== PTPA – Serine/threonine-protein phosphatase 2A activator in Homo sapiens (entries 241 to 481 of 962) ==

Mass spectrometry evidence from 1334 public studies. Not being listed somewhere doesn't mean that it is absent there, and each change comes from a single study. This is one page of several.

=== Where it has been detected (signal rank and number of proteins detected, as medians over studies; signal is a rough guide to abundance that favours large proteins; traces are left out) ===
* RPE1 cells  #960 of 3800 (4 studies, 610 to 1500)
* colon cancer cells  #1200 of 6100 (1 study)
* retinal pigment epithelium  #1300 of 7100 (1 study)
* pancreatic islets  #1100 of 4700 (3 studies, 920 to 1400)
* mature monocyte-derived dendritic cells (Homo sapiens with human herpesvirus 1)  #960 of 3800 (1 study)
* JeKo-1 cells  #1200 of 5500 (1 study)
* temporal artery  #1000 of 4200 (1 study)
* melanoma  #1300 of 7300 (3 studies, 760 to 1600)
* HUVEC-CS cells  #1200 of 5900 (1 study)
* dental pulp stem cells  #1000 of 4400 (1 study)
* SCC61 cells  #900 of 3300 (1 study)
* nasal epithelium ALI culture (Homo sapiens with Severe acute respiratory syndrome coronavirus 2)  #1000 of 4300 (1 study)
* pancreatic stellate cells  #830 of 2800 (2 studies, 820 to 830)
* MRC-5 cells  #1100 of 4700 (2 studies)
* KM12C cells  #1300 of 6800 (1 study)
* bone marrow stromal cells  #840 of 2800 (2 studies, 820 to 850)
* Panc-1 cells  #1200 of 5600 (8 studies, middle half 1100 to 1400)
* blood platelets  #800 of 2600 (4 studies, 440 to 1700)
* CD8+ CAR-T cells  #1300 of 6400 (1 study)
* skull  #1000 of 4200 (2 studies, 790 to 1300)
* brain microvascular endothelial cells  #1100 of 4900 (5 studies, 960 to 1500)
* medulloblastoma  #1400 of 7700 (2 studies, 1200 to 1600)
* A549 cells  #1300 of 6400 (25 studies, middle half 890 to 1400)
* A549 cells (Homo sapiens with Simian adenovirus Y25 with Severe acute respiratory syndrome coronavirus 2)  #1300 of 6400 (1 study)
* kidney tubular epithelial cells  #1500 of 9200 (1 study)
* iPSC-derived neuronal cells  #1400 of 7600 (1 study)
* synovial membrane  #1300 of 7000 (1 study)
* peripheral blood leukemia cells  #1200 of 5600 (3 studies, 1200 to 1500)
* pancreatic duct-like organoids  #1100 of 4200 (1 study)
* HMy2.C1R cells  #1400 of 7700 (1 study)
* OVSAHO cells  #1100 of 5000 (1 study)
* iPS cells  #940 of 3400 (5 studies, 740 to 1000)
* occipital artery  #1100 of 4200 (1 study)
* gingival crevicular fluid  #480 of 880 (1 study)
* diffuse intrinsic pontine glioma cells  #830 of 2600 (1 study)
* subcutaneous adipose tissue  #910 of 3100 (4 studies, 370 to 1100)
* thymus  #900 of 3100 (1 study)
* SW480 cells  #1300 of 6700 (8 studies, middle half 1200 to 2100)
* glomeruli  #1000 of 3800 (2 studies, 990 to 1000)
* monocytes (Homo sapiens with Zika virus)  #870 of 2800 (1 study)
* monocyte-derived mature dendritic cells (Homo sapiens with Human alphaherpesvirus 2)  #1000 of 3900 (1 study)
* mesangial cells  #1400 of 6800 (1 study)
* monocytes  #880 of 2900 (4 studies, 650 to 1100)
* triple-negative breast cancer cells  #780 of 2300 (1 study)
* peripheral blood leukocytes  #1000 of 4100 (1 study)
* DU145 cells  #1300 of 6200 (2 studies, 1200 to 1400)
* infrarenal aorta  #800 of 2300 (1 study)
* stem cell-derived cerebral organoids  #1200 of 5600 (1 study)
* iPSC-derived macrophages  #1100 of 4500 (4 studies, 1000 to 1700)
* seminal vesicle  #710 of 1800 (1 study)
* surgical drain fluid  #680 of 1700 (1 study)
* paraganglioma  #980 of 3500 (1 study)
* LUHMES cells  #1100 of 4700 (2 studies, 1000 to 1300)
* fibroblasts (Homo sapiens with Human betaherpesvirus 5)  #1400 of 6900 (1 study)
* HAP1 cells  #1400 of 7000 (11 studies, middle half 1400 to 1700)
* primary hepatocytes  #1200 of 5400 (2 studies, 1200 to 1300)
* NCI-H660 cells  #1600 of 9500 (1 study)
* A673 cells  #1300 of 5900 (2 studies, 1200 to 1400)
* CD34+ bone marrow cells  #1100 of 4100 (1 study)
* brain organoids (Homo sapiens with Oropouche virus)  #1200 of 5200 (1 study)
* Hs68 cells  #570 of 1200 (1 study)
* skin mast cells  #910 of 2900 (1 study)
* WaGa cells (Homo sapiens with Merkel cell polyomavirus)  #1100 of 4200 (1 study)
* olfactory mucosa  #980 of 3300 (1 study)
* pheochromocytoma cells  #1000 of 3600 (1 study)
* mature monocyte-derived dendritic cells (Homo sapiens with human herpesvirus 2)  #1000 of 3800 (1 study)
* iPSC-derived microglia  #1200 of 4800 (4 studies, 560 to 1700)
* exocrine pancreas parenchyma  #840 of 2500 (1 study)
* MKN cells  #800 of 2200 (1 study)
* left atrium  #1200 of 5300 (1 study)
* SK-MEL-2 cells  #1400 of 6600 (1 study)
* HFF-1 cells  #1200 of 4700 (4 studies, 900 to 1500)
* bile  #770 of 2000 (2 studies, 690 to 850)
* umbilical vein endothelial cells  #1300 of 5600 (4 studies, 1100 to 1300)
* air-liquid interface bronchial epithelial cultures (Homo sapiens with Rhinovirus C)  #760 of 1900 (1 study)
* A375 cells  #1300 of 5600 (16 studies, middle half 780 to 1500)
* iPSC-derived myoblasts  #1300 of 5700 (1 study)
* conventional CD4+ T cells  #940 of 3000 (1 study)
* SW1990 cells  #1400 of 7000 (1 study)
* skin tumor  #1400 of 6500 (1 study)
* GSC456 glioblastoma stem cells  #1500 of 7000 (1 study)
* H4 cells  #1200 of 5100 (1 study)
* wound fluid  #480 of 750 (1 study)
* cancer cell lines  #1500 of 6900 (2 studies, 1200 to 1700)
* cultured cancer cells  #1600 of 8300 (1 study)
* CD3+ T cells  #980 of 3100 (1 study)
* HEK293T cells  #1300 of 5400 (43 studies, middle half 1000 to 1800)
* femoral artery  #1100 of 3600 (1 study)
* HepG2 cells  #1400 of 6200 (19 studies, middle half 1100 to 1800)
* WM239A cells  #1500 of 7200 (1 study)
* BJ-5ta cells  #1400 of 6400 (1 study)
* rectal cancer  #1100 of 4000 (1 study)
* right ventricle myocardium  #910 of 2600 (1 study)
* ovarian clear cell carcinoma cells  #1400 of 6100 (1 study)
* RD cells  #1600 of 7700 (2 studies, 780 to 2400)
* HFE cells  #730 of 1700 (1 study)
* OCI-AML3 cells  #1200 of 4300 (3 studies, 710 to 1900)
* regulatory T cells  #1000 of 3100 (1 study)
* monocyte-derived macrophages  #1300 of 5000 (8 studies, middle half 1000 to 1700)
* prostate  #900 of 2500 (3 studies, 520 to 1900)
* hTERT RPE-1 cells  #1500 of 7100 (3 studies, 880 to 2100)
* H9 embryonic stem cells  #1200 of 4600 (1 study)
* lung  #1100 of 4000 (8 studies, middle half 940 to 1300)
* neurons  #1400 of 5800 (1 study)
* pancreatic cancer cell lines  #1100 of 3500 (1 study)
* breast  #1200 of 4200 (4 studies, 730 to 1700)
* mammary xenograft tumor (Homo sapiens with Mus musculus)  #1600 of 8100 (1 study)
* Huh7 xenograft tumor (Homo sapiens with Mus musculus)  #1200 of 4400 (1 study)
* COR-L24 cells  #1700 of 8500 (1 study)
* tear fluid and conjunctival cells  #600 of 1100 (1 study)
* myotubes  #1100 of 3500 (2 studies, 1000 to 1100)
* skin organoid epidermis  #1500 of 7100 (1 study)
* PC-3 cells  #1400 of 5800 (10 studies, middle half 1200 to 1500)
* B cells  #1200 of 4400 (2 studies, 750 to 1700)
* Kasumi-1 cells  #1200 of 4500 (3 studies, 1100 to 1600)
* hepatic progenitor cells  #1100 of 3400 (1 study)
* A-498 cells  #1300 of 5300 (2 studies, 1200 to 1500)
* left ventricle  #1300 of 5000 (5 studies, 1000 to 2100)
* MNT-1 cells  #1400 of 5800 (2 studies, 1200 to 1600)
* HFFF2 cells  #1500 of 6700 (1 study)
* double-positive cells  #1400 of 5800 (1 study)
* A431/CCKBR cells  #1100 of 3500 (1 study)
* HFFF-TERT fibroblasts (Homo sapiens with human cytomegalovirus)  #1400 of 5800 (1 study)
* cardiac fibroblasts  #1000 of 3200 (2 studies, 660 to 1400)
* Tig120 fibroblasts  #1100 of 3500 (1 study)
* mesenchymal stem cells  #1500 of 6300 (3 studies, 1400 to 3800)
* mature monocyte-derived dendritic cells  #1100 of 3800 (1 study)
* cartilage chondrocytes  #1000 of 3100 (1 study)
* pancreatic stroma  #830 of 2000 (1 study)
* HEK293 cells  #1400 of 5900 (49 studies, middle half 980 to 2000)
* HD-MB03 cells  #1200 of 4300 (2 studies, 770 to 1700)
* lung tumor  #1300 of 4700 (5 studies, 920 to 1600)
* skeletal muscle fibers  #910 of 2300 (2 studies, 690 to 1100)
* MDA-MB-468 cells  #1400 of 5600 (5 studies, 660 to 2400)
* ventricular zone  #960 of 2600 (1 study)
* stratum corneum  #1100 of 3500 (1 study)
* patient-derived glioblastoma cells  #1200 of 4100 (1 study)
* dermal lymphatic endothelial cells  #1300 of 4600 (1 study)
* kidney  #1100 of 3600 (6 studies, 1000 to 1800)
* CD4+ CAR-T cells  #1400 of 5100 (1 study)
* peripheral blood AML blasts  #1400 of 5500 (1 study)
* SK-N-BE(2) cells  #1500 of 6600 (2 studies, 1400 to 1700)
* dermal fibroblasts  #1400 of 5700 (8 studies, middle half 1200 to 1700)
* cerebrospinal fluid  #540 of 800 (2 studies, 410 to 670)
* LM3 cells  #1400 of 5300 (1 study)
* HPAC cells  #1200 of 4100 (2 studies)
* mammary epithelial and breast cancer cell lines  #1300 of 4300 (1 study)
* Mono-Mac-6 cells  #1500 of 6000 (1 study)
* neuroepithelial stem cells  #1100 of 3200 (1 study)
* HCT-15 cells  #1500 of 5900 (2 studies, 720 to 2300)
* type 1 skeletal muscle fibers  #840 of 1900 (1 study)
* NCI-H292 cells  #880 of 2000 (1 study)
* CD4+CCR6+ T cells  #1400 of 5000 (1 study)
* QBI-293 cells  #1600 of 7000 (1 study)
* IGROV1 cells  #1400 of 5200 (1 study)
* MelJuSo cells  #1400 of 5000 (2 studies, 1300 to 1500)
* MKL-1 cells (Homo sapiens with Merkel cell polyomavirus)  #1200 of 3900 (1 study)
* glioblastoma stem cells  #1100 of 3400 (1 study)
* KGN cells  #1200 of 4100 (3 studies, 1100 to 1300)
* JSQ-3 cells  #1100 of 3300 (1 study)
* HaCaT cells (Homo sapiens with Human alphaherpesvirus 1)  #1500 of 5800 (1 study)
* SUM159PT cells  #1500 of 5600 (4 studies, 1200 to 1600)
* A431 cells  #1500 of 6200 (4 studies, 920 to 3400)
* HaCaT cells  #1400 of 4900 (6 studies, 640 to 2700)
* pancreatic ductal adenocarcinoma xenograft (Homo sapiens with Mus musculus)  #1000 of 2800 (1 study)
* MM6 cells  #1500 of 5900 (1 study)
* H1688 cells  #920 of 2200 (1 study)
* BT40 cells  #1300 of 4600 (1 study)
* iPSC-derived cortical neurons  #1500 of 5500 (2 studies, 1200 to 1700)
* SK-MEL-28 cells  #2100 of 11000 (1 study)
* fibroblasts  #1500 of 5700 (6 studies, 740 to 2900)
* neutrophils  #1100 of 2900 (5 studies, 510 to 1100)
* pancreas  #1200 of 3600 (6 studies, 770 to 1900)
* Purkinje cells  #1200 of 3400 (1 study)
* esophagus  #1000 of 2800 (6 studies, 470 to 1400)
* trigeminal ganglion  #950 of 2300 (1 study)
* N/TERT keratinocytes  #1400 of 4700 (1 study)
* bone marrow mesenchymal stromal cells  #1400 of 4800 (2 studies, 1200 to 1500)
* MV4-11 cells  #1600 of 6300 (6 studies, 560 to 2800)
* skeletal muscle  #980 of 2400 (13 studies, middle half 720 to 1100)
* SW48 cells  #1200 of 3400 (1 study)
* naive B cells  #860 of 1800 (1 study)
* SET-2 cells  #1500 of 5900 (1 study)
* cardiac organoids  #1500 of 5200 (2 studies, 740 to 2200)
* 2102Ep cells  #1100 of 3200 (1 study)
* BEAS-2B cells  #1400 of 5100 (2 studies, 1100 to 1800)
* liver  #1400 of 4700 (20 studies, middle half 1200 to 1600)
* monocyte-derived mature dendritic cells  #1300 of 3900 (1 study)
* bronchial epithelial cells  #1400 of 4600 (2 studies, 1100 to 1600)
* Huh1 cells  #1500 of 5900 (2 studies, 1100 to 2000)
* choroid plexus organoids  #1600 of 6300 (1 study)
* iris  #1100 of 2800 (1 study)
* SNU-475 cells  #650 of 1000 (1 study)
* pericytes  #1600 of 6500 (1 study)
* limbal epithelial stem cells  #1300 of 4100 (1 study)
* NCI-H1650 cells  #1200 of 3300 (1 study)
* U251 cells  #1500 of 5400 (3 studies, 960 to 1600)
* HepAD38 cells  #1400 of 4400 (1 study)
* astrocytes  #1300 of 4000 (3 studies, 1200 to 2000)
* AML cells  #1600 of 5800 (4 studies, 1300 to 3600)
* MDA-MB-231 cells  #1400 of 4700 (33 studies, middle half 1100 to 1800)
* neural stem cell spheroids  #1000 of 2600 (1 study)
* LN-229 cells  #1100 of 2900 (1 study)
* ReN-derived astrocytes  #990 of 2300 (1 study)
* differentiated neural progenitor cells  #1600 of 5900 (1 study)
* iPSC-derived dopaminergic neurons  #1900 of 8800 (1 study)
* BJ fibroblasts  #1000 of 2500 (1 study)
* HFFF2 cells (Homo sapiens with Human betaherpesvirus 5)  #1700 of 6800 (1 study)
* pancreatic tumor  #1500 of 5100 (4 studies, 1100 to 1800)
* MCF10A cells  #1400 of 4500 (10 studies, middle half 1200 to 1700)
* EOL-1 cells  #1600 of 5900 (1 study)
* cytotrophoblast progenitor cells  #1100 of 2900 (1 study)
* pluripotent stem cell-derived neurons  #1300 of 4100 (1 study)
* NUGC cells  #990 of 2200 (1 study)
* renal proximal tubular epithelial cells (Homo sapiens with BK polyomavirus)  #1800 of 7500 (1 study)
* myoblasts (Homo sapiens with Zika virus)  #1200 of 3300 (1 study)
* umbilical cord blood  #980 of 2200 (1 study)
* naive pluripotent stem cells  #1400 of 4300 (1 study)
* colon  #1300 of 3600 (6 studies, 710 to 1600)
* BE(2)-C cells  #1800 of 7400 (1 study)
* HFF-1 cells (Homo sapiens with Human betaherpesvirus 5)  #1500 of 5100 (1 study)
* A549 cells (Homo sapiens with Severe acute respiratory syndrome coronavirus 2)  #1300 of 4100 (4 studies, 590 to 1500)
* NB4 cells  #1500 of 4900 (2 studies, 1000 to 2000)
* Calu-3 cells (Homo sapiens with Severe acute respiratory syndrome coronavirus 2)  #1800 of 7400 (4 studies, 1100 to 3600)
* LP-1 cells  #1900 of 8100 (1 study)
* amnion  #980 of 2100 (1 study)
* MM.1S cells  #1600 of 5400 (7 studies, 530 to 2800)
* gastric cancer cell lines  #1800 of 7500 (1 study)
* ARPE-19 cells  #1700 of 6600 (2 studies, 810 to 2700)
* DLD-1 cells  #1400 of 4200 (8 studies, middle half 1300 to 1500)
* DKFZ-BT66 cells  #1600 of 5700 (1 study)
* PeTa cells  #1300 of 3700 (1 study)
* iPSC-derived astrocytes  #1800 of 6800 (4 studies, 1100 to 2800)
* U1 cells (Homo sapiens with Human immunodeficiency virus 1)  #1700 of 6400 (1 study)
* coronary artery smooth muscle cells  #1300 of 3600 (2 studies, 1200 to 1400)
* meibomian gland carcinoma cells  #1300 of 3800 (1 study)
* infected red blood cells (Plasmodium falciparum with Homo sapiens)  #940 of 1900 (1 study)
* Ewing sarcoma xenograft tumors (Homo sapiens with Mus musculus)  #1600 of 5600 (1 study)
* HPNE cells  #1500 of 4900 (1 study)
* T24 cells  #1200 of 3000 (3 studies, 770 to 1600)
* renal proximal tubular epithelial cells  #1900 of 7500 (1 study)